Adenosylhomocysteinase-like 1 (AhcyL1), Drosophila melanogaster

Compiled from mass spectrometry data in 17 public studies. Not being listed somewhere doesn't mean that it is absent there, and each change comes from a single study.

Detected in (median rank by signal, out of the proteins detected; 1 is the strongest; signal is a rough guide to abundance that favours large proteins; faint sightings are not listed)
  prepupa: #200 of 6900 (1 study)
  S2R+ cells: #620 of 4200 (1 study)
  larva: #800 of 5100 (2 studies, 190 to 1400)
  head: #990 of 4600 (4 studies, 260 to 1400)
  midgut: #730 of 1400 (3 studies, 230 to 830)
  testis: #1600 of 5700 (1 study)
  female reproductive tract: #1000 of 1700 (1 study)
  S2 cells (Drosophila melanogaster with Cricket paralysis virus): #940 of 1400 (1 study)
  whole body: #1800 of 4900 (2 studies)

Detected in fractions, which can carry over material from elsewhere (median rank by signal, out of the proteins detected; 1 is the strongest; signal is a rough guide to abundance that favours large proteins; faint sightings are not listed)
  brain, mitochondria: #440 of 2000 (1 study)
  L2-4 cells, final pellet: #600 of 3300 (1 study)
  L2-4 cells, cytoplasm: #850 of 3300 (1 study)
  S2 cells, lipid droplets: #1000 of 4100 (1 study)

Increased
  POLγ exonuclease-deficient mtDNA mutator vs tamas wild-type control — fat body of third instar Drosophila melanogaster larvae — 1.8-fold (n=4)